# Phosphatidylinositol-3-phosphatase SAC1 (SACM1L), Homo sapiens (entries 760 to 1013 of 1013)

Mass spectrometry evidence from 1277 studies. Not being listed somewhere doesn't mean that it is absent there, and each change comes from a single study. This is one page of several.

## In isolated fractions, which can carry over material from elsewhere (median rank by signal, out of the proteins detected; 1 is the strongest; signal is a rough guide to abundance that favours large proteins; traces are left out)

SHEP21N cells, membranes  no. 210 of 3200 (1 study)
MOLM-13 cells, mitochondria  no. 180 of 2100 (1 study)
red blood cells, membranes  no. 140 of 1100 (1 study)
spinal cord, synaptoneurosomes  no. 330 of 5500 (1 study)
HEK293T cells, microsomes  no. 360 of 6400 (1 study)
Kelly cells, plasma membrane  no. 260 of 3400 (1 study)
SK-BR-3 cells, membranes  no. 230 of 2500 (1 study)
THP-1 macrophages, lipid droplets  no. 200 of 1600 (1 study)
ARPE-19 cells, late endosomes  no. 250 of 2400 (1 study)
HEK293T cells, lysosomes  no. 290 of 2700 (1 study)
Ewing sarcoma xenograft tumors, plasma membrane (Homo sapiens with Mus musculus)  no. 250 of 1800 (1 study)
neuroblastoma xenograft, plasma membrane  no. 390 of 4300 (1 study)
PNT2 cells, membranes  no. 340 of 3000 (1 study)
NB-EBC1 cells, plasma membrane  no. 440 of 5000 (1 study)
liver, microsomes  no. 410 of 3800 (1 study)
cerebral cortex, microvessels  no. 520 of 6100 (1 study)
MRC-5 cells, membranes  no. 360 of 2800 (1 study)
brain white matter, myelin  no. 460 of 4600 (1 study)
HEK293F cells, microsomes  no. 420 of 3500 (1 study)
P493-6 cells, membranes  no. 380 of 2700 (1 study)
SH-SY5Y cells, plasma membrane  no. 510 of 4600 (1 study)
A549 cells, late endosomes (Homo sapiens with Influenza A virus)  no. 650 of 7200 (1 study)
induced pluripotent stem cells, mitochondria-enriched membranes  no. 450 of 3300 (1 study)
platelets, secretome  no. 340 of 1900 (1 study)
MDA-MB-231 cells, extracellular vesicles  no. 330 of 1800 (1 study)
glomerulus, cellular fraction  no. 380 of 2300 (1 study)
myoblasts, membranes  no. 440 of 3000 (1 study)
kidney tubulointerstitium, cellular fraction  no. 360 of 2000 (1 study)
A549 cells, early endosomes (Homo sapiens with Influenza A virus)  no. 700 of 7400 (1 study)
LNCaP cells, extracellular vesicles  no. 510 of 3800 (1 study)
K562 cells, mitochondria  no. 470 of 3100 (1 study)
cerebral cortex, synaptoneurosomes  no. 620 of 5400 (1 study)
blood plasma, extracellular vesicles  no. 430 of 2500 (3 studies, 150 to 500)
rhabdomyosarcoma cells, membranes  no. 610 of 4500 (1 study)
NLF cells, plasma membrane  no. 600 of 4300 (1 study)
NGP cells, plasma membrane  no. 690 of 5500 (1 study)
HEK293T cells, extracellular vesicles  no. 600 of 4200 (1 study)
plasma cells, cell surface  no. 560 of 3500 (1 study)
trophectoderm stem cells, nanovesicles  no. 430 of 2100 (1 study)
K562 cells, mitochondria insoluble fraction  no. 500 of 2700 (1 study)
HEK293 cells, exported nanoparticle-condensate complexes  no. 490 of 2500 (1 study)
HEK293 cells, mitochondria  no. 570 of 3400 (5 studies, 250 to 1000)
L363 cells, cell surface  no. 540 of 3000 (1 study)
K562 cells, NP-40-soluble fraction  no. 740 of 5400 (1 study)
NBL-S cells, plasma membrane  no. 700 of 4800 (1 study)
MDA-MB-231 cells, membranes  no. 660 of 4300 (1 study)
iPSC-derived cortical neurons, insoluble fraction  no. 580 of 3200 (1 study)
ARPE-19 cells, early endosomes  no. 520 of 2600 (1 study)
fibroblasts, organelles  no. 860 of 6700 (1 study)
adipocytes, mitochondria  no. 480 of 2000 (1 study)
retina, RIPA buffer extract  no. 720 of 4600 (1 study)
fibroblasts, organelles (Homo sapiens with Murine respirovirus)  no. 900 of 6700 (1 study)
glioblastoma cells, mitochondria-associated membranes  no. 1000 of 7500 (1 study)
HCT116 cells, nucleus  no. 830 of 4700 (1 study)
HCT116 cells, membranes  no. 590 of 2400 (1 study)
HEK293T cells, mitochondria  no. 660 of 2800 (2 studies, 570 to 760)
Huh7 cells, cytoplasm  no. 960 of 5700 (1 study)
angular gyrus, Sarkosyl-soluble fraction  no. 800 of 4000 (1 study)
angular gyrus, sarkosyl-insoluble fraction  no. 1100 of 7500 (1 study)
foreskin fibroblasts, cytoplasm  no. 980 of 5900 (1 study)
fibroblasts, mitochondria-enriched membranes  no. 710 of 3100 (1 study)
SK-N-BE(2)-C cells, plasma membrane  no. 900 of 4900 (1 study)
N/TERT keratinocytes, cell surface  no. 690 of 2800 (1 study)
breast adipose tissue, extracellular vesicles  no. 620 of 2300 (1 study)
engineered vascular tissue, ECM-enriched extract (guanidine)  no. 1200 of 7800 (1 study)
HEK293F cells, cytoplasm  no. 1100 of 5700 (1 study)
fetal cortex cerebroids, insoluble extracellular matrix fraction  no. 720 of 2500 (1 study)
NCCIT cells, membranes  no. 870 of 3400 (1 study)
kidney organoids, cellular fraction  no. 990 of 4100 (1 study)
liver, low-speed pellet  no. 940 of 3600 (1 study)
HEK293 cells, nucleoplasm  no. 990 of 4000 (1 study)
HEK293 cells, soluble fraction  no. 1100 of 4200 (1 study)
U2OS cells, mitochondria-enriched membranes  no. 1000 of 3900 (1 study)
engineered vascular tissue, soluble extract  no. 1500 of 8100 (1 study)
RPMI 8226 cells, cell surface  no. 980 of 3400 (1 study)
IMR-90 cells, soluble fraction  no. 1500 of 7100 (1 study)
fibroblasts, nucleus (Homo sapiens with Murine respirovirus)  no. 1500 of 6600 (1 study)
LS1034 cells, culture medium  no. 1400 of 5700 (1 study)
fibroblasts, nucleus  no. 1500 of 6600 (1 study)
LAPC-4 cells, extracellular vesicles  no. 1500 of 5600 (1 study)
IMR-90 cells, insoluble fraction  no. 1700 of 7300 (1 study)
naive pluripotent stem cells, chromatin  no. 1600 of 5600 (1 study)

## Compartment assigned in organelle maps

endoplasmic reticulum  MRC-5 cells, fibroblasts, HFFF2 cells, liver, SGBS adipocytes, THP-1 cells, iNeurons, CFBE41o- cells, A549 cells

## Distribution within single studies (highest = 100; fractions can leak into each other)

thyroid cancer cells 100, central nervous system cancer cell lines 95, skin cancer cell lines 78, prostate cancer cell lines 75, down to autonomic ganglia cancer cell lines 32
HCC1419 cells 100, BT-20 cells 88, HCC1143 cells 80, CAL-51 cells 76, down to MCF7 cells 55
hepatocytes 100, Kupffer cells 98, hepatic stellate cells 50, liver sinusoidal endothelial cells 28
BV-173 cells cell surface 100, RS4;11 cells cell surface 84, SUP-B15 cells cell surface 74, SEM cells cell surface 71, down to KOPN-8 cells cell surface 41
HL-60 cells 100, ME-1 cells 65, ML-2 cells 63, THP-1 cells 58, down to UT-7 cells 18
SK-MEL-3 cells 100, SK-MEL-1 cells 77, G-361 cells 69, SH-4 cells 61, down to A375 cells 35
TALL-104 cells 100, MOLT-13 cells 57, MOLT-16 cells 56, MOLT-14 cells 54, down to REH cells 28
fractions of trophectoderm stem cells: nanovesicles 100, whole 33, extracellular vesicles 14
Jurkat cells 100, HEK293T cells 57, SK-N-AS cells 33, CAL-33 cells 31
HEK293T cells 100, RPE1 cells 93, U2OS cells 67, HCT116 cells 57
Huh7 cells 100, PLC/PRF/5 cells 91, SNU-182 cells 85, HuH-1 cells 84, down to Hep3B cells 31
K562 cells 100, BLM cells 79, SK-MEL-2 cells 73, LPS141 cells 67, down to MCF7 cells 27
AsPC-1 cells 100, PANC-1 cells 82, HPAC cells 80, SW1990 cells 72, down to MIA PaCa-2 cells 32
Jurkat cells 100, K562 cells 77, GAMG cells 76, LNCaP cells 70, down to MCF7 cells 16
GIN31 cells membranes 100, GIN28 cells membranes 60, GIN8 cells membranes 52, astrocytes membranes 50
A2780 cells 100, OVSAHO cells 86, KURAMOCHI cells 71, ES-2 cells 69, down to SK-OV-3 cells 39
fractions of HEK293T cells: REEP5-positive ER membrane vesicles 100, microsomes 11, whole 4
fractions of HEK293T cells: SEC61b-positive ER membrane vesicles 100, microsomes 18, whole 6
fractions of MDA-MB-231 cells: motile vesicles 100, blebbisomes 89, large extracellular vesicles 69, small extracellular vesicles 12

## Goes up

22Rv1 prostate cancer cells vs benign RWPE-1 cells, both in MEM, in human 22Rv1 prostate cancer cells vs human RWPE-1 benign prostate epithelial cells: 2.6x (n=3)
4 Gy ionizing radiation vs unirradiated, both control siRNA, in human A549 lung carcinoma cells: 2.7x (n=3)
osteogenic induction for 14 days vs growth medium (day 0), mock control cells, in human ASC/TERT1 adipose-derived mesenchymal stem cells carrying an empty vector: 3x (n=3)
ARDS vs healthy control, in sorted CD14++CD16- classical blood monocytes of adults: 2x (n=4)
Torin plus ATR inhibitor vs Torin alone, in cultured human cells (FamC set): 1.4x (n=4)
Torin plus ATR inhibitor vs Torin alone, in cultured human cells (FamB set): 1.4x (n=4)
gefitinib-resistant HCC827/GR vs parental HCC827, in human HCC827 lung adenocarcinoma cells: 1.9x (n=3)
MG132 vs DMSO in cysteine-free medium, in human HEK293T cells: 3x (n=4)
MERS-CoV infection (24 h) vs mock, in human Huh7 hepatoma cells: 1.3x (n=3)
ATG12 knockout vs wild type, in day-12 induced neurons derived from human H9 embryonic stem cells: 1.3x (n=3)
ATG12 knockout vs wild type, in human H9 embryonic stem cell-derived induced neurons at day 20 of differentiation: 1.5x (n=4)
day 14 of neuronal induction vs undifferentiated iPSCs, in human iPSC-derived cells carrying doxycycline-inducible NGN2, cultured feeder-free: 1.5x (n=3)
day 7 of neuronal differentiation vs undifferentiated iPSCs, in human KOLF2.1J iPSCs differentiated into neurons in culture: 1.6x (n=5)
day 1 vs day 0 of doxycycline-induced NGN3 differentiation, in human NGN3-inducible iPSC-derived neurons (NGN3m line) differentiated in culture: 2x (n=3)
day 3 vs day 0 of doxycycline-induced NGN3 differentiation, in human NGN3-inducible iPSC-derived neurons (NGN3m line) differentiated in culture: 1.7x (n=3)
day 5 vs day 0 of doxycycline-induced NGN3 differentiation, in human NGN3-inducible iPSC-derived neurons (NGN3m line) differentiated in culture: 1.8x (n=3)
day 4 of differentiation vs day 0 iPSCs, in human Ff-I01 iPSCs differentiated into hepatocyte-like cells in 2D culture: 4.7x (n=2)
day 7 of differentiation vs day 0 iPSCs, in human Ff-I01 iPSCs differentiated into hepatocyte-like cells in 2D culture: 7.3x (n=3)
day 9 of differentiation vs day 0 iPSCs, in human Ff-I01 iPSCs differentiated into hepatocyte-like cells in 2D culture: 5x (n=3)
day 11 of differentiation vs day 0 iPSCs, in human Ff-I01 iPSCs differentiated into hepatocyte-like cells in 2D culture: 4.2x (n=3); this study has 3 more such comparisons
apical-out suspension culture vs Matrigel culture, both in differentiation medium for 6 days, in human jejunal enteroids derived from adult stem cells: 1.9x (n=4)
activation for 18 h vs unstimulated, in human Jurkat T cells: 1.5x (n=3)
chromophobe renal cell carcinoma tumour vs adjacent healthy kidney tissue, in adjacent non-tumour kidney tissue from patients with chromophobe renal cell carcinoma: 2.8x (n=10)
LNCaP prostate cancer cells vs benign RWPE-1 cells, both in MEM, in human LNCaP prostate cancer cells vs human RWPE-1 benign prostate epithelial cells: 2.3x (n=3)
compound T (48 h) vs DMSO, in human LNCaP cells: 1.6x (n=3)
palbociclib (7 days) vs DMSO, in serum-containing medium, in human MDA-MB-231 breast cancer cells: 1.4x (n=2)
palbociclib (7 days) vs DMSO, serum-free medium for the last 24 h, in human MDA-MB-231 breast cancer cells: 1.3x (n=3)
doxycycline-induced CDS2 knockout vs DMSO vehicle, in human OMM2.5 uveal melanoma cells expressing Cas9 with a doxycycline-inducible CDS2 sgRNA: 1.5x (n=3)
day 59 duct-like organoids vs day 13 pancreatic progenitors, in pancreatic cells differentiated in vitro from human embryonic stem cell line HUES8: 1.5x (n=3)
5 uM brequinar (7 days) vs DMSO, in human PaTu-8902 pancreatic cancer cells: 1.3x (n=3)
PC3 prostate cancer cells vs benign RWPE-1 cells, both in MEM, in human PC3 prostate cancer cells vs human RWPE-1 benign prostate epithelial cells: 2.8x (n=3)
day 8 vs day 0 of neuronal induction, 3D culture, in human ReNcell neural stem cells differentiated into neurons: 1.4x (n=2)
day 18 vs day 0 of neuronal induction, 3D culture, in human ReNcell neural stem cells differentiated into neurons: 1.6x (n=2)
palbociclib 6 days vs 2 days, in human RPE1 cells arrested in G1 with palbociclib: 1.3x (n=3)
palbociclib alone (enlarged) vs palbociclib plus Torin1 for 6 days, in human RPE1 cells arrested in G1 with palbociclib: 1.4x (n=3)
retinoic acid in 10% FBS for 6 days vs undifferentiated, in human SH-SY5Y neuroblastoma cells: 3.2x (n=3)
retinoic acid in 3% FBS for 6 days vs undifferentiated, in human SH-SY5Y neuroblastoma cells: 2.2x (n=3)
2 days after wounding vs 1 day after wounding, in full-thickness skin biopsies from leg wounds of healthy older adults: 1.6x (n=14)
7 days after wounding vs 1 day after wounding, in full-thickness skin biopsies from leg wounds of healthy older adults: 1.3x (n=14)
MVA infection (12 h) vs mock-infected (12 h), in PMA-differentiated human THP-1 macrophages: 1.3x (n=2)
PMA-differentiated M0 macrophages vs undifferentiated THP-1 monocytes, in PMA-differentiated human THP-1 macrophages vs human THP-1 cells: 1.5x (n=3)
DON plus prostratin vs untreated, in human U1 promonocytic cells latently infected with HIV-1: 1.3x (n=3)
CPSF6 knockdown vs non-silencing control, both at 37 °C, in human U-2 OS osteosarcoma cells: 1.6x (n=4)
CPSF6 knockdown vs non-silencing control, both at 39 °C, in human U-2 OS osteosarcoma cells: 1.7x (n=4)
H2O2 (5 min) vs untreated, in chromatin fraction of human U2OS cells: 2.1x (n=4)
H2O2 (20 min) vs untreated, in chromatin fraction of human U2OS cells: 2.3x (n=4)
H2O2 (60 min) vs untreated, in chromatin fraction of human U2OS cells: 2x (n=4)
DON vs untreated, in human U937 promonocytic cells: 1.3x (n=3)
DON plus prostratin vs untreated, in human U937 promonocytic cells: 1.4x (n=3)

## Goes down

EBV infection (7 days) vs uninfected, in primary B cells isolated from human peripheral blood and cultured: 1.3x (n=3)
EBV infection (14 days) vs uninfected, in primary B cells isolated from human peripheral blood and cultured: 1.4x (n=3)
EBV infection (28 days) vs uninfected, in primary B cells isolated from human peripheral blood and cultured: 1.6x (n=3)
24 h after induction vs uninduced, both DMSO vehicle, in chromatin fraction of human BLaER1 cells: 1.8x (n=3)
c9+FTLD-TDP vs healthy control, in brain tissue from human donors: 2.5x (n=10)
BT-549 triple-negative breast cancer cells vs non-tumorigenic MCF-10A cells, in human BT-549 breast cancer cells vs human MCF-10A breast epithelial cells: 1.8x (n=9)
day 25 vs day 0 of differentiation, in human cerebral organoids derived from stem cells: 1.3x (n=4)
day 43 vs day 0 of differentiation, in human cerebral organoids derived from stem cells: 1.6x (n=4)
day 70 vs day 0 of differentiation, in human cerebral organoids derived from stem cells: 1.7x (n=4)
day 120 vs day 0 of differentiation, in human cerebral organoids derived from stem cells: 1.8x (n=4)
Torin vs DMSO, in cultured human cells (FamC set): 1.5x (n=4)
Torin vs DMSO, in cultured human cells (FamB set): 1.5x (n=4)
LIN28B siRNA vs non-targeting control siRNA, in human Daoy medulloblastoma cells: 1.5x (n=3)
embryoid bodies vs iPSCs, in embryoid bodies differentiated from human hi12 iPSCs vs human hi12 induced pluripotent stem cells: 1.3x (n=3)
neoplastic parenchyma vs histologically healthy acinar parenchyma, in microdissected parenchymal regions of pancreas from pancreatic ductal adenocarcinoma patients: 1.6x (n=9)
cerebral amyloid angiopathy vs non-demented controls (Braak 0-3), in frontal cortex tissue homogenates from human donors: 1.9x (n=5)
USP18 knockout vs wild type, both treated with IFN, in human HAP1 cells: 1.6x (n=3)
LYSET knockout vs wild type, in lysosomes purified from human HEK293T cells: 1.7x (n=3)
day 4 vs day 0 of neuronal differentiation, in H9 human embryonic stem cells differentiating into induced neurons by NGN2 induction: 1.4x (n=2)
day 6 vs day 0 of neuronal differentiation, in H9 human embryonic stem cells differentiating into induced neurons by NGN2 induction: 1.5x (n=2)
day 8 vs day 0 of neuronal differentiation, in H9 human embryonic stem cells differentiating into induced neurons by NGN2 induction: 1.3x (n=2)
day 12 vs day 0 of neuronal differentiation, in H9 human embryonic stem cells differentiating into induced neurons by NGN2 induction: 1.4x (n=2)
day 60 vs day 5 of maturation, cTnC D65A mutant, in human iPSC-derived cardiomyocytes: 3.5x (n=3)
chronic BRAF-inhibitor resistant vs parental, both DMSO-treated, in human K029A melanoma cells: 2.4x (n=3)
differentiation day 2 (48 h) vs proliferating myoblasts (day -1), in immortalized human KM155C25 skeletal muscle satellite cells: 1.3x (n=3)
differentiation day 3 (72 h) vs proliferating myoblasts (day -1), in immortalized human KM155C25 skeletal muscle satellite cells: 1.5x (n=3)
differentiation day 4 (96 h) vs proliferating myoblasts (day -1), in immortalized human KM155C25 skeletal muscle satellite cells: 1.6x (n=3)
lymphocyte-rich hepatocellular carcinoma vs adjacent normal tissue, in formalin-fixed paraffin-embedded liver tissue from patients with hepatocellular carcinoma: 2.9x (n=13)
lung tumor vs normal tumor-adjacent tissue, in lung tissue of non-small cell lung cancer patients: 1.8x (n=25)
MDA-MB-231 triple-negative breast cancer cells vs non-tumorigenic MCF-10A cells, in human MDA-MB-231 breast cancer cells vs human MCF-10A breast epithelial cells: 1.6x (n=9)
formalin-fixed paraffin-embedded vs fresh frozen preservation, in WHO grade I meningioma tumour tissue from patients: 1.8x (n=8)
baicalein vs control, both stimulated with TGF-β1, in human MRC-5 lung fibroblast cells: 1.6x (n=3)
day 21 neural stem cells vs day 0 iPSCs, in 3D neural stem cell spheroids derived from human SBAD2 iPSCs by neural induction vs human SBAD2 induced pluripotent stem cells: 1.8x (n=5)
acinar cell carcinoma vs normal, in formalin-fixed paraffin-embedded pancreas tissue from people: 1.7x (n=9)
pancreatoblastoma vs normal, in formalin-fixed paraffin-embedded pancreas tissue from people: 2.1x (n=9)
pancreatic ductal adenocarcinoma vs normal, in formalin-fixed paraffin-embedded pancreas tissue from people: 1.8x (n=9)
STAU1 knockdown vs control, in human RD embryonal rhabdomyosarcoma cells: 1.9x (n=3)
MZ1-resistant vs parental, in human SUM159 breast cancer cells: 1.5x (n=4)

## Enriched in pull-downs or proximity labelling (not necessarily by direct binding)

calnexin-HA pull-down vs untagged-cell pull-down, mock-infected, in anti-HA pull-downs of ER-enriched post-mitochondrial fractions from human A549 cells: 10x (n=6)
FLAG-PLIN5 pull-down vs FLAG-β-Gal pull-down, in anti-FLAG pull-downs from human AC16 cardiomyocytes: quantified only in PLIN5 wt IP (n=3)
3xFLAG-AMBRA1 pull-down vs 3xFLAG alone, in anti-FLAG pull-downs from human BT-16 atypical teratoid rhabdoid tumor cells: 2.7x (n=5)
3xFLAG-AMBRA1 pull-down vs 3xFLAG alone, both with pevonedistat, in anti-FLAG pull-downs from human BT-16 atypical teratoid rhabdoid tumor cells: 2.7x (n=5)
3xFLAG-AMBRA1 pull-down vs 3xFLAG alone, in anti-FLAG pull-downs from human CHLA-06 atypical teratoid rhabdoid tumor cells: 2.9x (n=5)
3xFLAG-AMBRA1 pull-down vs 3xFLAG alone, both with pevonedistat, in anti-FLAG pull-downs from human CHLA-06 atypical teratoid rhabdoid tumor cells: 2.8x (n=5)
3xFLAG-AMBRA1 pull-down vs 3xFLAG alone, both with pevonedistat, in anti-FLAG pull-downs from human CHLA-266 atypical teratoid rhabdoid tumor cells: 3.9x (n=5)
45S rRNA FISH+ labeling vs control, in streptavidin pull-downs of biotinylated proteins from fixed human cultured cells: 2.6x (n=3)
TXNDC15-GFP pull-down vs control IP, in GFP pull-downs from human cultured epithelial cells: 85x (n=2)
x-alk-IAA probe with UV vs without UV, in neutravidin pull-downs of clicked probe-labeled proteins from human epithelial cancer cells: 3x (n=4)
V5-MOSPD2 pull-down vs untagged control pull-down, in anti-V5 nanobody pull-downs from Toxoplasma gondii ME49-infected human foreskin fibroblasts: quantified only in V5-MOSPD2 bait (n=2)
HA lysosome IP vs FLAG control IP, both DMSO-treated, in lysosome immunoprecipitates (LysoIP, HA-tagged) from patient-derived glioblastoma stem-like cells vs FLAG-tag control immunoprecipitates from patient-derived glioblastoma stem-like cells: 2.7x (n=4)
IQGAP3 promoter region 1 DNA pull-down vs control pull-down, in biotinylated DNA pull-downs from nuclear extracts of human glioblastoma stem cells: 7.6x (n=2)
IQGAP3 promoter region 2 DNA pull-down vs control pull-down, in biotinylated DNA pull-downs from nuclear extracts of human glioblastoma stem cells: 7.9x (n=2)
anti-Protrudin immunoprecipitation vs no-antibody control, in immunoprecipitates from DSP-crosslinked human HCT116 cells: quantified only in Protrudin IP (n=3)
GFP-METTL9 pull-down vs GFP alone, in GFP-Trap pull-downs from human HEK-293 T-REx Flp-In cells: 4x (n=3)
SLC6A8 wild-type pull-down vs GFP alone, in Strep-Tactin pull-downs from human HEK293 Jump-In cells expressing Strep-HA tagged bait: quantified only in SLC6A8 WT (n=2)
GFP-MGF360-21R pull-down vs GFP alone, in anti-GFP pull-downs from human HEK293 cells infected with ASFV: quantified only in MGF360-21R (n=3)
MBP-TTC33 pull-down vs empty-vector control, in pull-downs from human HEK293 cells: 2.4x (n=2)
anti-FLAG pull-down of 3xFLAG-RIPK2 vs IgG control pull-down, in immunoprecipitates from RIPK2-knockout human HEK293T cells transfected with RIPK2 constructs: 3.8x (n=4)
anti-FLAG pull-down of cytoplasmic (NES) 3xFLAG-RIPK2 vs IgG control pull-down, in immunoprecipitates from RIPK2-knockout human HEK293T cells transfected with RIPK2 constructs: 2.4x (n=4)
FAM134B BiCAP pull-down vs control vector pull-down, in anti-GFP BiCAP pull-downs from human HEK293T cells co-expressing V1 and V2 constructs: 2.8x (n=3)
FAM134B BiCAP pull-down vs control vector pull-down, both with Torin 1, in anti-GFP BiCAP pull-downs from human HEK293T cells co-expressing V1 and V2 constructs: 3.2x (n=3)
late endosome/lysosome APEX2 (LAMTOR1) vs cytosolic APEX2 (NES), in streptavidin pull-downs of APEX2-biotinylated proteins from human HEK293T cells: 2.3x (n=3)
PLD3-FLAG pull-down vs untagged PLD3 control, in anti-FLAG pull-downs from human HEK293T cells co-expressing PLD3 and FICD: 76x (n=3)
His-VHHp62 pull-down vs beads without VHHp62, in anti-His magnetic bead pull-downs from lysates of human Huh7 cells: 2.3x (n=3)
HA-tagged VCP pull-down vs empty-vector control pull-down, mock-infected, in anti-HA pull-downs from human Huh7.5 hepatoma cells: quantified only in VCP mock (n=5)
GFP-TSPN6 pull-down vs GFP alone, in anti-GFP pull-downs from human MCF-7 cells overexpressing GFP-tagged proteins vs anti-GFP pull-downs from human MCF-7 cells overexpressing GFP: 59x (n=4)
673A-Ald probe pull-down vs DMSO no-probe control, in streptavidin pull-downs from human cells with doxycycline-induced NRAS Q61R expression after 14 days of senescence induction: 2.4x (n=4)
probe 2 vs Navtemadlin alone without probe, in streptavidin-enriched proteins from human SJSA-1 cells photo-crosslinked with clickable probes: quantified only in Probe 2 (n=4)
OB-b3 probe (1 µM) vs null probe (20 µM), in biotin-azide Neutravidin pull-downs of photo-crosslinked probe-labelled proteins from human SJSA-1 cells: 6.6x (n=4)
OP-1 probe (10 µM) vs null probe (20 µM), in biotin-azide Neutravidin pull-downs of photo-crosslinked probe-labelled proteins from human SJSA-1 cells: 2.9x (n=4)
PP-2 probe (5 µM) vs null probe (20 µM), in biotin-azide Neutravidin pull-downs of photo-crosslinked probe-labelled proteins from human SJSA-1 cells: 4.2x (n=4)
OB-b3 probe vs parent compound OB-b alone, in streptavidin-type (NeutrAvidin) enrichment of probe-labelled proteins from human SJSA-1 cells: quantified only in probe (n=4)
probe PP-2 vs parent compound without probe, in biotin-neutravidin enrichments of photo-crosslinked, clicked proteins from human SJSA-1 osteosarcoma cells: quantified only in probe (n=4)
biotin-labelled surface pull-down vs no-biotin control, in surface-biotinylated proteins from human U-87 MG glioblastoma cells: quantified only in U87 biotin (n=3)

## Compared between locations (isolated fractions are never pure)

adipocyte-fraction EVs vs stromal vascular fraction EVs, in Homo sapiens extracellular vesicles: 4.5x higher (n=11)
density fraction 4 (endo-lysosomal-enriched EVs) vs fraction 1 (plasma membrane-enriched EVs), in extracellular vesicles isolated by density gradient from postmortem brain tissue of individuals with Alzheimer's disease: 1.9x higher (n=8)
milk fat globule membrane fraction vs intact milk fat globules, in washed milk fat globules from human breast milk: 2.2x higher (n=12)
immune-enriched vs tumor-enriched cellular neighborhood, in archival FFPE triple-negative breast cancer tissue, laser-microdissected cellular neighborhoods: 2.1x higher (n=4)
cancer-associated fibroblasts vs cancer cell lines, in Homo sapiens: 1.7x higher (n=3)
membrane/organelle fraction vs cytosol, resting cells, in Homo sapiens CD4+ T cells: 3.7x higher (n=3)
isolated cerebral vessels vs bulk cortical tissue, in cortical brain tissue of healthy adult humans: 3.1x higher (n=4)
nucleus vs cytoplasm in mock-infected cells, in Homo sapiens cultured cells: 15x lower (n=4)
fibroblastic focus vs adjacent alveoli, in Homo sapiens: 1.9x lower (n=6)
fibroblastic foci vs IPF alveoli, in laser-capture microdissected formalin-fixed lung tissue from humans: 1.9x lower (n=12)
nuclear vs cytoplasmic fraction, mock-infected, in Homo sapiens foreskin fibroblasts: 3.9x lower (n=3)
HCT116 vs HCT15 cells, both with BSA vehicle, in Homo sapiens: 2x lower (n=6)
nuclear fraction vs cytoplasmic fraction, in Homo sapiens HEK293F cells: 3.1x lower (n=4)
microsomes vs cell lysate, in human HEK293T cells expressing cleavable epitope-tagged REEP5: 2.3x higher (n=3)
microsomes vs cell lysate, in human HEK293T cells expressing cleavable epitope-tagged SEC61b: 2.5x higher (n=3)
hepatic stellate cells vs hepatocytes, in Homo sapiens: 1.9x lower (n=3)
HepG2 cells vs PH5CH hepatocytes, in Homo sapiens: 1.6x higher (n=3)
HLE cells vs PH5CH hepatocytes, in Homo sapiens: 2x higher (n=3)
HT-29 cells vs iPSCs, in Homo sapiens: 1.6x lower (n=3)
HUVECs vs iPSCs, in Homo sapiens: 2x lower (n=3)
30,000 g pellet vs 10,000 g pellet, in extracellular vesicles from conditioned medium of human Jurkat cells: 1.7x lower (n=3)
liver sinusoidal endothelial cells vs hepatocytes, in Homo sapiens: 3.5x lower (n=3)
MCF-7 vs HEK293 cells, in Homo sapiens: 2x lower (n=3)
MoVes vs small EVs, in extracellular vesicles from human MDA-MB-231 breast cancer cells: 8.4x higher (n=3)
PC3 vs 22RV1 cells, both vehicle controls in full medium, in Homo sapiens: 7x higher (n=2)
extruded nanovesicles vs whole cell lysate, in Homo sapiens trophectoderm stem cells: 2.5x higher (n=5)
extracellular vesicles vs whole cell lysate, in Homo sapiens trophectoderm stem cells: 2.1x lower (n=6)

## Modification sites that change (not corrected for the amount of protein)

K101 GlyGly(K) remnant of ubiquitin and ISG15 conjugation (Q9NTJ5): ISG15 knockdown vs control, in lipid droplets isolated from oleic acid-treated, Mycobacterium tuberculosis-infected human THP-1 macrophages: 1.6x lower (n=3)